## ZK858.5 – TM2 domain-containing protein ZK858.5 in Caenorhabditis elegans

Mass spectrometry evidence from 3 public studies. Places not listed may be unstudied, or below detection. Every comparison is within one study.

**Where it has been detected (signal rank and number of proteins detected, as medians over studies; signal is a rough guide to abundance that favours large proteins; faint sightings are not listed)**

- L4 larva [no. 4200 of 6000 (1 study)]

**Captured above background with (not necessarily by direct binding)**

- streptavidin pull-downs from whole-worm lysates of Caenorhabditis elegans; SUTU-7::TurboID pull-down vs rab-3 promoter TurboID control pull-down: 34-fold (n=3)
- streptavidin pull-downs of biotinylated proteins from whole L4/young adult Caenorhabditis elegans MP3 strain; SUTU-7::TurboID pull-down vs SEC-61.B TurboID control: 5.5-fold (n=3)
- streptavidin pull-downs of biotinylated proteins from whole L4/young adult Caenorhabditis elegans MP3 strain; SUTU-7::TurboID pull-down in maco-1 mutant vs SEC-61.B TurboID control: 6.6-fold (n=3)